## Nsd2 Histone-lysine N-methyltransferase NSD2, Mus musculus

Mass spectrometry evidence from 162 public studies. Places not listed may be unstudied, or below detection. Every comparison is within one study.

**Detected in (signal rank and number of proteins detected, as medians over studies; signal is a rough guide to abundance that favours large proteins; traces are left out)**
• MIN6 cells [rank 560 of 8300 (1 study)]
• B cells [rank 630 of 7500 (1 study)]
• embryo head [rank 680 of 7400 (1 study)]
• retinal progenitor cells [rank 640 of 4700 (1 study)]
• ML-1 cells [rank 1000 of 7000 (1 study)]
• lymph node T cells [rank 1100 of 7000 (1 study)]
• E0771 cells [rank 1100 of 6000 (1 study)]
• head [rank 1200 of 5800 (1 study)]
• cortical neurons (Mus musculus with West Nile virus) [rank 1100 of 4800 (1 study)]
• B16-F10 cells [rank 1300 of 7400 (1 study)]
• bone marrow-derived macrophages [rank 1300 of 6300 (3 studies, 1200 to 4100)]
• somites [rank 1500 of 7500 (1 study)]
• posterior presomitic mesoderm [rank 1500 of 7400 (1 study)]
• anterior presomitic mesoderm [rank 1500 of 7500 (1 study)]
• bone marrow pro/pre-B cells [rank 1100 of 4200 (1 study)]
• MutuDC cells [rank 1400 of 6400 (1 study)]
• kidney medullary cells [rank 1200 of 4200 (1 study)]
• blood progenitor cells [rank 1700 of 8300 (1 study)]
• Th2 cells [rank 1600 of 7200 (2 studies, 1100 to 2100)]
• neocortex [rank 1400 of 5100 (1 study)]
• T cells [rank 1700 of 6100 (3 studies, 540 to 2900)]
• spinal cord stem cell cultures [rank 1500 of 4900 (1 study)]
• NSC-34 cells [rank 1700 of 6300 (1 study)]
• mIMCD-3 cells [rank 1600 of 5100 (2 studies, 1100 to 2200)]
• embryo [rank 1800 of 5700 (1 study)]
• spermatocytes [rank 2000 of 7000 (1 study)]
• MH22a cells [rank 1900 of 6300 (1 study)]
• gastruloids [rank 1700 of 4400 (1 study)]
• spermatogonia [rank 2100 of 5900 (2 studies, 1600 to 2500)]
• muscle satellite cells [rank 1400 of 2700 (1 study)]
• cytotoxic T cells [rank 2300 of 6600 (5 studies, 1700 to 2800)]
• colon epithelial cells [rank 2500 of 7700 (1 study)]
• Neuro-2a cells [rank 2400 of 6900 (3 studies, 2100 to 3900)]
• Th17 cells [rank 2300 of 6000 (1 study)]
• lung adenocarcinoma cells [rank 2300 of 5500 (1 study)]
• activated splenocytes [rank 2200 of 5000 (1 study)]
• inhibitory forebrain neurons [rank 1900 of 3800 (1 study)]
• GT1-7 cells [rank 2100 of 4200 (1 study)]
• CD8+ T cells [rank 2600 of 6800 (9 studies, middle half 2300 to 2900)]
• bone marrow inflammatory monocytes [rank 2600 of 6700 (1 study)]
• CD4+ T cells [rank 2700 of 7100 (5 studies, 1700 to 3300)]
• neural stem cells [rank 2000 of 4000 (3 studies, 750 to 3200)]
• lineage-negative bone marrow cells [rank 2100 of 4000 (1 study)]
• fetal liver HSPCs [rank 2000 of 3800 (1 study)]
• MEF cells [rank 2400 of 5100 (1 study)]
• NIH-3T3 cells [rank 2800 of 6800 (3 studies, 1700 to 3200)]
• lung tumor [rank 2300 of 4400 (1 study)]
• cortical neurons [rank 2600 of 5800 (6 studies, 1200 to 4300)]
• cortical cultures (Mus musculus with Human alphaherpesvirus 1) [rank 2200 of 4100 (1 study)]
• AML cells [rank 2600 of 5600 (1 study)]
• J774A.1 cells [rank 2800 of 5900 (1 study)]
• neuroblastoma tumor [rank 3300 of 8200 (2 studies, 3300 to 3400)]
• Pfa1 cells [rank 2400 of 4100 (1 study)]
• round spermatids [rank 3100 of 7000 (1 study)]
• IMG microglial cells [rank 3400 of 7700 (2 studies, 2100 to 4600)]
• pre-B cells [rank 2100 of 3100 (1 study)]
• bone marrow monocytes [rank 2500 of 4200 (1 study)]
• N9 microglia [rank 3000 of 6300 (1 study)]
• colon epithelium (Mus musculus with Citrobacter rodentium) [rank 3200 of 6300 (1 study)]
• embryonic fibroblasts [rank 3200 of 6500 (12 studies, middle half 2200 to 3500)]
• thymus [rank 3600 of 7900 (2 studies, 3300 to 3900)]
• Ba/F3 cells [rank 3000 of 5300 (2 studies, 2800 to 3200)]
• primary myoblasts [rank 3000 of 5000 (2 studies, 2600 to 3500)]
• immortalized macrophages [rank 3000 of 4900 (1 study)]
• spinal cord neural stem cells [rank 3300 of 5400 (1 study)]
• activated B cells [rank 4100 of 7800 (2 studies, 3800 to 4400)]
• activated CD4+ T cells [rank 3200 of 4800 (1 study)]
• forebrain excitatory neurons [rank 3200 of 4700 (1 study)]
• leukemia stem cells [rank 3800 of 6100 (2 studies, 2200 to 5200)]
• cerebellum [rank 3800 of 6000 (1 study)]
• fibroblasts [rank 3900 of 6400 (2 studies, 3000 to 4800)]
• γδT17 cells [rank 3800 of 6100 (1 study)]
• cortical astrocytes [rank 4000 of 6500 (1 study)]
• BMA3.1A7 cells [rank 3700 of 5500 (1 study)]
• microglia [rank 4100 of 6300 (1 study)]
• spleen [rank 4500 of 7500 (3 studies, 4100 to 5200)]
• small cell lung cancer cells [rank 3900 of 5700 (1 study)]
• hepatoma cells [rank 4900 of 8600 (1 study)]
• pancreatic cancer cells [rank 4500 of 7100 (1 study)]
• hematopoietic progenitor cells [rank 4400 of 6600 (1 study)]
• embryonic stem cells [rank 4500 of 6800 (9 studies, middle half 2800 to 4800)]
• testis [rank 5000 of 8600 (1 study)]
• muscle stem cells [rank 4600 of 6900 (1 study)]
• spinal cord macrophages [rank 5200 of 8400 (1 study)]
• brain [rank 5500 of 9400 (3 studies, 5400 to 5800)]
• hippocampus [rank 5300 of 8400 (1 study)]
• colon [rank 5500 of 8800 (3 studies, 4300 to 6200)]
• hippocampal neurons [rank 5300 of 8000 (1 study)]
• ovary [rank 5500 of 7900 (1 study)]
• primary neurons [rank 6000 of 9200 (1 study)]

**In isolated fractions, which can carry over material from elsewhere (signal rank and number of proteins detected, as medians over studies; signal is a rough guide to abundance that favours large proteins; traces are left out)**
• leptotene/zygotene spermatocytes, chromatin [rank 320 of 1700 (1 study)]
• embryonic stem cells, chromatin [rank 1400 of 6100 (2 studies, 1100 to 1800)]

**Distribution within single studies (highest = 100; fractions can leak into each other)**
• fractions of neural stem cells: nucleus 100, whole 21, cytosol 8

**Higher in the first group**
• activated vs naive, in primary B cells from mouse lymph nodes: quantified only in Activated control (n=3)
• LPS and IL-4 (24 h) vs naive, in CD19+ B cells sorted from lymph nodes of adult C57BL/6 mice: 7.2-fold (n=3)
• Acly shRNA knockdown vs control, in mouse C3H10T1/2 cells: 1.6-fold (n=3)
• CD3/CD28 stimulation for 48 h vs not stimulated, Foxk1 knockout, in CD8+ T cells from wild-type mice: 8.2-fold (n=4)
• DSS colitis day 10 vs healthy, in decellularized extracellular matrix of colon from mice: 2.9-fold (n=5)
• CRM12 C. rodentium-attached cells (6 dpi) vs uninfected, in EpCAM+ colonic epithelial cells sorted from distal colon of C57BL/6 mice: 1.4-fold (n=3)
• CYLD-deficient vs wild-type, day 4 of reprogramming, in mouse embryonic fibroblasts and early iPSC colonies during reprogramming with Yamanaka factors: 2.1-fold (n=3)
• 72 h vs 0 h, in mouse embryonic stem cell-derived gastruloids: 7-fold (n=3)
• 96 h vs 0 h, in mouse embryonic stem cell-derived gastruloids: 10-fold (n=3)
• 120 h vs 0 h, in mouse embryonic stem cell-derived gastruloids: 18-fold (n=3)
• wild-type Citrobacter rodentium infection vs uninfected, in intestinal epithelial cells isolated from the colon of mice: 1.8-fold (n=2)
• Foxn1 overexpression vs GFP control, both in normoxia, in cultured mouse keratinocytes co-cultured with dermal fibroblasts: 3.1-fold

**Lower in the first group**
• Eif4a1 knockout vs wild type, in splenic B cells from Cd23-cre mice activated for 24 h on CD40L-expressing feeder cells with IL-4: 2.8-fold (n=3)
• rapamycin vs no rapamycin, both with anti-IgM + anti-CD40 + IL-4, in primary B cells from mouse lymph nodes, activated in culture: 1.9-fold (n=3)
• MYCi361 vs untreated, both activated, in primary B cells from mouse lymph nodes: 3-fold (n=3)
• TLR9 ligand added vs none, in wild-type B cells stimulated with anti-IgM and anti-CD40, in splenic CD23+ B cells from mice, purified and stimulated in vitro: 1.4-fold (n=4)
• TLR9 ligand added vs none, in Rock1 knockout B cells stimulated with anti-IgM and anti-CD40, in splenic CD23+ B cells from mice, purified and stimulated in vitro: 1.4-fold (n=4)
• quizartinib (24 h) vs untreated, in mouse Ba/F3 cells expressing FLT3-ITD with the insertion in the tyrosine kinase domain: 1.6-fold (n=4)
• Compound 27 Elovl1 inhibitor (7 days) vs vehicle, in membrane fraction of bone marrow cells from INR leukemic mice co-cultured with bone marrow endothelial cells: 1.5-fold (n=3)
• 4 weeks vs 1 week of age, in brain of C57BL/6J mice: quantified only in 1 week (n=9)
• C. rodentium-attached vs non-attached cells, wild-type infection at 6 dpi, in EpCAM+ colonic epithelial cells sorted from distal colon of C57BL/6 mice: 2.3-fold (n=3)
• C. rodentium-attached vs non-attached cells, CRM12 infection at 6 dpi, in EpCAM+ colonic epithelial cells sorted from distal colon of C57BL/6 mice: 1.5-fold (n=3)
• Ctu1 knockout vs control, both with 50 nM rapamycin, in mouse EPP2 pancreatic cancer cells with doxycycline-induced Cas9: 1.5-fold (n=5)
• Elp3 knockout vs control, both with 50 nM rapamycin, in mouse EPP2 pancreatic cancer cells with doxycycline-induced Cas9: 1.6-fold (n=5)
• 50 nM rapamycin (40 h) vs DMSO in Ctu1 knockout cells, in mouse EPP2 pancreatic cancer cells with doxycycline-induced Cas9: 1.6-fold (n=5)
• Pam3CSK4 (100 ng/mL, 6 h) vs untreated, in immortalized bone-marrow-derived macrophages from mice: 4.5-fold (n=3)
• transfected Kdo2-lipid A (1 ng/mL, 24 h) vs untreated, in immortalized bone-marrow-derived macrophages from mice: quantified only in Untreated (n=3)
• Pam3CSK4 priming then transfected Kdo2-lipid A vs untreated, in immortalized bone-marrow-derived macrophages from mice: quantified only in Untreated (n=3)
• Mycobacterium tuberculosis infection (MOI 5, 24 h) vs uninfected, in J774.2 mouse macrophage cells: 2-fold (n=3)
• Slc33a1 knockout with empty vector vs Slc33a1 cDNA add-back, in Slc33a1 knockout KPK mouse lung cancer cells: 1.3-fold (n=3)
• Neisseria OMVs (50 µg/mL, 24 h) vs PBS, in mouse macrophages in culture: 2.5-fold (n=3)
• LPS (100 ng/ml, 24 h) vs untrained, in macrophages differentiated in culture from mouse Hoxb8 progenitors with M-CSF: 1.9-fold (n=4)
• IgE and IL-4 vs untreated, in cultured primary mouse mast cells: quantified only in untreated (n=4)
• IgE and IL-33 vs untreated, in cultured primary mouse mast cells: 2.5-fold (n=4)
• osmotic stress (sucrose 450 mosm/L, 24 h) vs control medium, both mock transfected, in mouse embryonic fibroblast (MEF) cells: 4.5-fold (n=5)
• osmotic stress (sucrose 450 mosm/L, 24 h) vs control medium, both Bpgm knockdown, in mouse embryonic fibroblast (MEF) cells: 3.3-fold (n=5)
• E15.5 vs E14, in neocortex lysate of CD-1 mice: 1.5-fold (n=3)
• 4 weeks vs 1 week of age, in spleen of C57BL/6J mice: 2.1-fold (n=10)

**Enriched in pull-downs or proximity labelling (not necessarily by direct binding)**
• CBX1 reader-BASU pull-down vs nuclear BASU alone, in streptavidin pull-downs of nuclear lysates from mouse embryonic stem cells expressing BASU-tagged constructs: 2.6-fold (n=4)
• CBX7 reader-BASU pull-down vs nuclear BASU alone, in streptavidin pull-downs of nuclear lysates from mouse embryonic stem cells expressing BASU-tagged constructs: 4.1-fold (n=4)
• CBX7-TAF3 dual reader-BASU pull-down vs nuclear BASU alone, in streptavidin pull-downs of nuclear lysates from mouse embryonic stem cells expressing BASU-tagged constructs: 2.6-fold (n=4)
• flow-sorted mitotic chromosomes vs mitotic lysate pellet, in mitotic lysate pellet of metaphase-arrested mouse E14Tg2a embryonic stem cells: 4.4-fold (n=3)
• BirA*-LSD1 pull-down vs BirA*-NLS, before retinoic acid, in streptavidin pull-downs from mouse embryonic stem cells stably expressing BirA* fusion proteins: 5-fold (n=4)
• BirA*-LSD1 pull-down vs BirA*-NLS, retinoic acid for 24 h, in streptavidin pull-downs from mouse embryonic stem cells stably expressing BirA* fusion proteins: 5.3-fold (n=4)
• H3K9me3-targeted ProtA-Turbo vs IgG-targeted control, in Suv39h wild-type cells, in streptavidin pull-downs after antibody-targeted ProtA-Turbo biotinylation in mouse embryonic stem cells: 4.6-fold (n=2)
• H3K9me3-targeted ProtA-Turbo vs IgG-targeted control, in Suv39h1/2 double knockout cells, in streptavidin pull-downs after antibody-targeted ProtA-Turbo biotinylation in mouse embryonic stem cells: 3.7-fold (n=3)

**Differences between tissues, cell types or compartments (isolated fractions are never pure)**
• CD11b-high vs CD11b-low precursors, both from control mice, in Mus musculus bone marrow monocytes: 1.9-fold lower (n=4)
• BFP-positive vs reporter-negative cells, in FACS-sorted cells from mouse embryonic stem cell-derived gastruloids: 3.7-fold lower (n=3)
• RFP-positive vs reporter-negative cells, in FACS-sorted cells from mouse embryonic stem cell-derived gastruloids: 1.9-fold lower (n=3)
• nucleus vs whole cell input, in mouse neural stem cells: 4.8-fold higher (n=4)
• nucleus vs cytosol, in mouse neural stem cells: 12-fold higher (n=4)

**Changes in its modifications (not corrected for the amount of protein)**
• S437 phosphorylation (Q8BVE8): JAK2 V617F vs wild-type JAK2, both untreated, in mouse Ba/F3 pro-B cells expressing JAK2: quantified only in WT untreated (n=4)
• S437 phosphorylation (Q8BVE8): quizartinib (24 h) vs untreated, in mouse Ba/F3 cells expressing FLT3-ITD with the insertion in the juxtamembrane domain: 1.9-fold lower (n=4)
• S8 phosphorylation (Q8BVE8): JAK2 V617F vs wild-type JAK2, both untreated, in mouse Ba/F3 pro-B cells expressing JAK2: 2.2-fold lower (n=4)
• S8 phosphorylation (Q8BVE8): day 3 vs day 1 after plating, Erk1 R84H, in mouse NIH3T3 cell clones stably expressing human Erk1: 2.9-fold lower (n=3)
• T110 phosphorylation (Q8BVE8): quizartinib (24 h) vs untreated, in mouse Ba/F3 cells expressing FLT3-ITD with the insertion in the juxtamembrane domain: 2.6-fold lower (n=4)
• T110 phosphorylation (Q8BVE8): quizartinib (24 h) vs untreated, in mouse Ba/F3 cells expressing FLT3-ITD with the insertion in the tyrosine kinase domain: 2.4-fold lower (n=4)
• T110 phosphorylation (Q8BVE8): HBSS starvation (1 h) vs fed DMEM, in ULK1-re-expressing cells, in ULK1/ULK2 double knockout mouse embryonic fibroblasts: 1.5-fold higher (n=5)
• T110 phosphorylation (Q8BVE8): 72 h of epiblast-like cell induction vs untreated, in mouse embryonic stem cells (E14TG2a) differentiated towards epiblast-like cells: 2.9-fold higher (n=4)
• T115 phosphorylation (Q8BVE8): quizartinib (24 h) vs untreated, in mouse Ba/F3 cells expressing FLT3-ITD with the insertion in the juxtamembrane domain: 2.7-fold lower (n=4)
• T115 phosphorylation (Q8BVE8): quizartinib (24 h) vs untreated, in mouse Ba/F3 cells expressing FLT3-ITD with the insertion in the tyrosine kinase domain: 2.4-fold lower (n=4)
• T115 phosphorylation (Q8BVE8): 72 h of epiblast-like cell induction vs untreated, in mouse embryonic stem cells (E14TG2a) differentiated towards epiblast-like cells: 2.6-fold higher (n=4)
• T115 phosphorylation (Q8BVE8): day 3 vs day 1 after plating, Erk1 R84S, in mouse NIH3T3 cell clones stably expressing human Erk1: 5.2-fold lower (n=3)
• T422 phosphorylation (Q8BVE8): HBSS starvation (1 h) vs fed DMEM, in ULK1-re-expressing cells, in ULK1/ULK2 double knockout mouse embryonic fibroblasts: 1.7-fold higher (n=5)